# PDIL5-1 (Protein disulfide isomerase-like 5-1) in Oryza sativa

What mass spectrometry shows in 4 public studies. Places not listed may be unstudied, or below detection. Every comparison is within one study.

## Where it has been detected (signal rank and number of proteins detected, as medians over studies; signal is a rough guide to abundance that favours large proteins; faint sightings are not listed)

seed	rank 2300 of 6000 (1 study)
shoot	rank 2300 of 4300 (1 study)
shoot (Oryza sativa with Rhizoctonia solani)	rank 2400 of 4300 (1 study)
leaf	rank 3300 of 7500 (3 studies, 2100 to 4300)